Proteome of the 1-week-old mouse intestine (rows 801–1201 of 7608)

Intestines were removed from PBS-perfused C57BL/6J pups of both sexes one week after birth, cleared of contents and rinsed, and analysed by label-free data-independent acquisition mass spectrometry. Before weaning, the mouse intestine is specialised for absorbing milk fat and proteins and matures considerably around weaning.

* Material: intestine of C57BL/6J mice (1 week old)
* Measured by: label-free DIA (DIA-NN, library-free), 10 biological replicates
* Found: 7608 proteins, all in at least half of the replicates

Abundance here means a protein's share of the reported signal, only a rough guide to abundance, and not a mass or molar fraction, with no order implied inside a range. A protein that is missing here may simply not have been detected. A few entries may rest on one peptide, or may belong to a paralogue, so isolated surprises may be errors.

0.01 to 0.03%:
* Aamdc
* Abhd14b
* Abi1
* Acads
* Acadvl
* Actr3
* Acyp1
* Adk
* Aga
* Agmat
* Akap12
* Alcam
* Aldh9a1
* Anxa3
* Ap2b1
* Apoc3
* Apoh
* Aprt
* Arf4
* Arfgap3
* Arpc1b
* Arpc2
* Arpc5l
* Arpin
* Arpp19
* Asl
* Atg3
* Atp12a
* Atp1b3
* Atp5mg
* Atp5mj
* Atp6ap1
* Atp6v1a
* Atp6v1f
* Atp6v1g1
* Atxn2l
* Baiap2l1
* Bak1
* Bax
* Blvrb
* Bpnt1
* Brk1
* Capzb
* Casp1
* Casp8
* Cavin3
* Cbx1
* Cbx3
* Cct2
* Cct3
* Cct5
* Cct6a
* Cct8
* Cd34
* Cd44
* Cdc37
* Cdv3
* Cel
* Ces1d
* Ces2c
* Chchd4
* Cib1
* Cirbp
* Cisd1
* Cisd2
* Clic4
* Cnn2
* Cnn3
* Col15a1
* Coro1b
* Coro1c
* Cpa1
* Cpsf6
* Cpt1a
* Creld2
* Crk
* Csn1s1
* Ctnnb1
* Ctsh
* Cxadr
* Cxcl15
* Czib
* Dazap1
* Dbn1
* Ddost
* Ddx5
* Defa20
* Denr
* Dld
* Dnm1l
* Dpysl2
* Dr1
* Dsg2
* Dync1h1
* Dynll2
* Eef1g
* Eif1
* Eif2s2
* Eif3a
* Eif3g
* Eif3j1/Eif3j2
* Eif4e
* Elavl1
* Eloc
* Emd
* Emid1
* Epb41l3
* Ephx2
* Epn1
* Esd
* Ethe1
* F11r
* Fahd1
* Fdx1
* Fkbp10
* Flnb
* Fuca1
* G3bp2
* Gabarapl2
* Galk1
* Galns
* Ganab
* Gar1
* Gip
* Glg1
* Glod4
* Glrx3
* Glrx5
* Glud1
* Gm56451
* Gmfb
* Gna13
* Gnai2
* Gng2
* Gng5
* Gnpda1
* Golga4
* Gorasp2
* Gpi
* Grhpr
* Grn
* Gsn
* Hebp1
* Hexa
* Hgs
* Hip1r
* Hmgn5
* Hmox2
* Hnrnpa0
* Hnrnpl
* Hnrnpul2
* Hpcal1
* Hprt1
* Hspa4
* Hyou1
* Idh2
* Ift172
* Igf2bp3
* Ighg2b
* Ik
* Immt
* Iqgap1
* Itga5
* Jchain
* Kgd4
* Kif5b
* Klk1
* Krt1
* Krt78
* Lamb1
* Lamc1
* Lamtor1
* Lamtor5
* Lap3
* Lipa
* Lman1
* Lrrk2
* Lsm4
* Lsm6
* Lsm8
* Lta4h
* Ltbp4
* Lypd8
* Lypla1
* Lzic
* Mapk1
* Mapre1
* Marcksl1
* Matr3
* Mbnl2
* Mep1a
* Mettl13
* Mgam2-ps
* Mien1
* Mocs3
* Mpp1
* Mrpl11
* Mrpl50
* Mrpl58
* Mtarc2
* Mtdh
* Mxra7
* Mycbp
* Myo15b
* Napa
* Napg
* Ncstn
* Ndrg1
* Ndufa5
* Ndufa8
* Ndufb4
* Ndufb9
* Ndufs1
* Ndufs3
* Nedd4
* Nfu1
* Nolc1
* Numa1
* Ogdh
* Ogn
* Otub1
* Oxsr1
* Pa2g4
* Pabpn1
* Paip1
* Pcbd2
* Pck1
* Pcp4
* Pdap1
* Pdcd10
* Pdcd5
* Pdha1
* Pdlim5
* Pdzk1
* Pef1
* Pepd
* Pex19
* Pfdn6
* Pgd
* Phb2
* Pigr
* Pin1
* Pklr
* Pla2r1
* Plcb3
* Plec
* Plpbp
* Pnn
* Polr2f
* Ppm1a
* Ppm1g
* Ppp1ca
* Ppp1r12b
* Ppp1r12c
* Ppp1r1b
* Ppp1r7
* Ppp2ca
* Ppp3r1
* Pqbp1
* Prdx3
* Prkar1a
* Prkar2a
* Prpf40a
* Psma3
* Psma4
* Psma6
* Psma7
* Psmb1
* Psmb2
* Psmc4
* Psmc6
* Psmd2
* Psmd7
* Psmd9
* Ptges2
* Ptpro
* Pts
* Pycr3
* Ester hydrolase C11orf54 homolog (Q91V76)
* Uncharacterized protein CXorf49 homolog (Q9D454)
* Qdpr
* Qsox1
* Rab5b
* Rab7a
* Rabif
* Ralb
* Rap1b
* Rbbp4
* Rbmxl1
* Rida
* Rnase1
* Rnaset2a/Rnaset2b
* Rnh1
* Rpl13a
* Rpl15
* Rpl18a
* Rpl21
* Rpl23
* Rpl28
* Rpl3
* Rpl32
* Rpl36a
* Rpl38
* Rpl5
* Rpl7
* Rpl7a
* Rpl8
* Rpn1
* Rpn2
* Rprd1b
* Rps11
* Rps26
* Rps27
* Rps8
* Rsu1
* Rtn3
* Rwdd1
* S100a13
* Scg2
* Sdha
* Sec23a
* Sec31a
* Sepsecs
* Serpina5
* Serpinb6b
* Slc25a20
* Slc34a2
* Slc44a4
* Slc5a1
* Smarcc2
* Smim24
* Snrpc
* Snrpd2
* Snrpe
* Snw1
* Son
* Sord
* Sparc
* Spr
* Srrm1
* Srrm2
* Srrt
* Srsf11
* Srsf9
* Ssbp1
* Stard5
* Stmn2
* Stx12
* Stx4
* Stx7
* Suclg1
* Suclg2
* Sult1b1
* Surf4
* Syncrip
* Synm
* Tardbp
* Tcerg1
* Tfam
* Timm10
* Timm8b
* Tjp2
* Tom1
* Tomm5
* Tomm6
* Tomm70
* Tor1aip2
* Tpr
* Trim56
* Trmt112
* Tsc22d4
* Ttn
* Tubb2b
* Tufm
* U2af2
* Uba1
* Ube2k
* Ube2m
* Ubfd1
* Ubl4a
* Ubl5
* Ubqln2
* Ubr5
* Ubtf
* Ugt1a6
* Ush1c
* Vamp8
* Vps25
* Vps35
* Wasf2
* Xpnpep1
* Yars1
* Zcchc8
* Zfp334
* Znf207

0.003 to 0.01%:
* Gstm1
* Pdcd6ip
* Ppm1b
* Raly
* Renbp
* Snx6